== Aif1l Allograft inflammatory factor 1-like, Mus musculus ==

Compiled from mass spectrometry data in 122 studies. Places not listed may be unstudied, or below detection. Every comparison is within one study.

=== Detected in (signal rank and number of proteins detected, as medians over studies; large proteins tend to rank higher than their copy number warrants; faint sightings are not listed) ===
- full-grown oocytes [no. 85 of 2200 (1 study)]
- kidney glomerulus [no. 250 of 8800 (1 study)]
- glomerulus [no. 180 of 4200 (5 studies, 100 to 780)]
- glomeruli [no. 440 of 9700 (1 study)]
- renal proximal tubule cells [no. 290 of 2000 (1 study)]
- kidney tubules [no. 1200 of 6100 (2 studies, 1200 to 1300)]
- C2C12 myotubes [no. 1100 of 3700 (4 studies, 470 to 2900)]
- spinal cord stem cell cultures [no. 1300 of 4900 (1 study)]
- ovary [no. 1600 of 6900 (2 studies, 1200 to 2000)]
- lung fibroblasts [no. 1700 of 7100 (1 study)]
- sciatic nerve [no. 1800 of 6400 (5 studies, 1300 to 3200)]
- neocortex [no. 1600 of 5100 (1 study)]
- cochlea [no. 820 of 1300 (1 study)]
- kidney abscess (Mus musculus with Staphylococcus aureus) [no. 1100 of 2100 (1 study)]
- kidney [no. 1700 of 5200 (21 studies, middle half 1400 to 2200)]
- kidney cortex [no. 1000 of 1800 (1 study)]
- peripheral nerve [no. 1400 of 2900 (1 study)]
- podocytes [no. 2000 of 5500 (2 studies, 350 to 3600)]
- embryonic cerebral cortex [no. 2200 of 6200 (2 studies, 1700 to 2700)]
- spinal cord [no. 2300 of 5400 (2 studies, 2200 to 2300)]
- muscle satellite cells [no. 1600 of 2700 (1 study)]
- MH22a cells [no. 2500 of 6300 (1 study)]
- somites [no. 2700 of 7500 (1 study)]
- anterior presomitic mesoderm [no. 2800 of 7500 (1 study)]
- posterior presomitic mesoderm [no. 2800 of 7400 (1 study)]
- cardiac outflow tract [no. 2500 of 6200 (1 study)]
- embryonic fibroblasts [no. 2800 of 6600 (14 studies, middle half 2000 to 3600)]
- granulosa cells [no. 2000 of 3200 (1 study)]
- head [no. 2700 of 5800 (1 study)]
- olfactory bulb [no. 2600 of 5200 (2 studies, 770 to 4400)]
- brain endothelial cells [no. 2700 of 5500 (3 studies, 2200 to 3800)]
- calvarial osteoblasts [no. 2600 of 4800 (1 study)]
- ML-1 cells [no. 3200 of 7000 (1 study)]
- embryo [no. 2900 of 5700 (1 study)]
- fibroblasts [no. 3200 of 6400 (2 studies, 1700 to 4600)]
- NIH-3T3 cells [no. 3300 of 6800 (2 studies, 3100 to 3400)]
- cortical neurons [no. 3200 of 6200 (2 studies, 2900 to 3400)]
- LLC cells [no. 3100 of 5500 (1 study)]
- dorsal root ganglion [no. 3900 of 8800 (2 studies, 3500 to 4400)]
- skeletal muscle [no. 3600 of 7500 (2 studies, 2300 to 4900)]
- primary myoblasts [no. 3000 of 5000 (2 studies, 2600 to 3400)]
- lung tumor [no. 2900 of 4400 (1 study)]
- right atrium [no. 3300 of 5500 (1 study)]
- thymus [no. 3900 of 8000 (1 study)]
- LM3 cells [no. 3400 of 5800 (1 study)]
- cortical cultures [no. 2900 of 4200 (1 study)]
- mIMCD3 cells [no. 3300 of 5400 (1 study)]
- retinal progenitor cells [no. 3100 of 4700 (1 study)]
- gastruloids [no. 3000 of 4400 (1 study)]
- Hepa 1-6 cells [no. 4000 of 7800 (1 study)]
- MEF cells [no. 3400 of 5100 (1 study)]
- hippocampus [no. 3900 of 6700 (2 studies, 3500 to 4400)]
- retina [no. 3800 of 5800 (3 studies, 2700 to 4000)]
- left atrium [no. 3700 of 5500 (1 study)]
- CGR8 cells [no. 3900 of 6000 (1 study)]
- spinal cord neural stem cells [no. 3700 of 5400 (1 study)]
- diaphragm [no. 4000 of 6100 (1 study)]
- testis [no. 4800 of 8600 (1 study)]
- spermatocytes [no. 4400 of 7000 (1 study)]
- lung [no. 5000 of 8800 (2 studies, 4400 to 5600)]
- brain [no. 4800 of 7600 (6 studies, 4300 to 6400)]
- hepatoma cells [no. 5300 of 8600 (1 study)]
- embryo head [no. 5100 of 7400 (1 study)]
- liver [no. 6500 of 11000 (1 study)]
- thalamus [no. 6000 of 8800 (1 study)]

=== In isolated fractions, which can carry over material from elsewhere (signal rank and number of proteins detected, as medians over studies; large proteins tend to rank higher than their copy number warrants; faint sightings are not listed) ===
- E0771 LM2 cells, plasma membrane [no. 620 of 3300 (1 study)]
- kidney, nuclear extract [no. 980 of 7200 (1 study)]

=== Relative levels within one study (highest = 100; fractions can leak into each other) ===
- podocytes 100
- kidney 100, brain 22, liver 20
- kidney 100, brain 7, subcutaneous white adipose tissue 6, stomach 5, down to large intestine 2
- sciatic nerve 100, dorsal root ganglion 29, dorsal spinal cord 17
- fractions of neural stem cells: cytosol 100, whole 71, nucleus 14

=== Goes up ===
- SGC-0946 vs DMSO [mouse CD8 T cells activated and expanded in culture for 8 days]: 7.4-fold (n=4)
- 72 h of epiblast-like cell induction vs untreated [mouse embryonic stem cells (E14TG2a) differentiated towards epiblast-like cells]: quantified only in 72 h (n=4)
- low arginine vs normal arginine medium, both with DMSO [mouse MBEC4 brain microvascular endothelial cells]: 1.6-fold (n=3)
- ERK inhibitor (24 h) vs DMSO [primary myoblasts isolated from mouse gastrocnemius muscle and expanded in culture]: 2.2-fold (n=3)

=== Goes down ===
- Zbed6 knockout vs wild type [C2C12 mouse myoblast cells]: 1.7-fold
- neonatal vs normal-hearing adult [cochleae of male BALB/c mice vs cochleae of adult male BALB/c mice]: 4.6-fold (n=3)
- day 3 vs day 0 of reprogramming, CYLD-deficient [mouse embryonic fibroblasts and early iPSC colonies during reprogramming with Yamanaka factors]: 1.7-fold (n=3)
- Clpp knockout vs control, both with non-targeting siRNA [immortalized mouse embryonic fibroblasts]: 1.7-fold (n=3)
- Lonp1 siRNA knockdown (48 h) vs non-targeting siRNA [immortalized mouse embryonic fibroblasts]: 1.5-fold (n=3)
- Clpp knockout plus Lonp1 knockdown vs control [immortalized mouse embryonic fibroblasts]: 2.5-fold (n=3)
- 32 °C vs 37 °C, both in 350 mOsm/l medium [quiescent primary lung fibroblasts from mice, grown to confluence in culture]: 1.4-fold (n=2)
- osmotic stress (sucrose 450 mosm/L, 24 h) vs control medium, both Bpgm knockdown [mouse embryonic fibroblast (MEF) cells]: 1.8-fold (n=5)
- tirapazamine-resistant subline (kept in 5 µM tirapazamine) vs parental line [mouse MH22a hepatoma cells]: 1.5-fold (n=3)
- E15.5 vs E14 [neocortex lysate of CD-1 mice]: 2.4-fold (n=3)
- Erk1 R84H vs wild-type Erk1, day 1 [NIH3T3 mouse fibroblast stable clones expressing human Erk1]: 2.1-fold (n=3)
- spared nerve injury vs sham surgery, 14 days after [sciatic nerve of 4-week-old male mice]: 1.8-fold (n=6)
- high-pain neuromas vs uninjured intact nerves [sciatic nerve tissue of adult mice]: 1.3-fold (n=6)
- corneal abrasion (18 h) vs basal, in Pax6+/- mutant mice [tears of adult female mice]: 2.6-fold (n=5)
- corneal abrasion (18 h) vs basal, in Pax6+/- mutant mice [tears of adult male mice]: 2.7-fold (n=5)

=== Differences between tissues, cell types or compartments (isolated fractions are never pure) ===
- abscess interface vs cortex, 10 days post infection [Mus musculus]: quantified only in Cortex 10 dpi (n=2)
- isolated brain endothelial cells vs full brain tissue [Mus musculus]: quantified only in Brain endothelial cells (n=4)
- dorsal spinal cord vs dorsal root ganglia [Mus musculus]: 1.7-fold lower (n=6)
- kidney vs brain [Mus musculus]: 4.5-fold higher (n=2)
- kidney vs liver, ZT4 [Mus musculus nuclear extract]: quantified only in Kidney ZT4 (n=3)
- kidney vs liver, ZT7 [Mus musculus nuclear extract]: quantified only in Kidney ZT7 (n=3)
- kidney vs liver, ZT10 [Mus musculus nuclear extract]: quantified only in Kidney ZT10 (n=3)
- nucleus vs whole cell input [mouse neural stem cells]: 4.8-fold lower (n=4)
- nucleus vs cytosol [mouse neural stem cells]: 7.1-fold lower (n=4)
- podocytes vs endothelial cells [Mus musculus]: 31-fold higher (n=5)